TPR and SET domain containing protein (RHTO_08116), Rhodotorula toruloides

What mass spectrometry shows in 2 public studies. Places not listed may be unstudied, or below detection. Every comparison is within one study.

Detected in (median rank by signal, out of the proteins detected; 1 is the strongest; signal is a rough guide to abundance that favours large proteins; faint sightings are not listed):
* cultured cells [#1100 of 2600 (2 studies, 680 to 1500)]

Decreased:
* Rhodotorula toruloides cells grown on xylose in batch bioreactors | 120 h stationary phase vs 48 h exponential phase | 1.6-fold (n=3)
* Rhodotorula toruloides cells grown on xylose in batch bioreactors | 168 h late stationary phase vs 48 h exponential phase | 2.5-fold (n=3)
* Rhodotorula toruloides CCT 7815 cells grown in batch bioreactors in chemically defined mineral medium | xylose vs glucose as carbon source, exponential phase | 13-fold (n=2)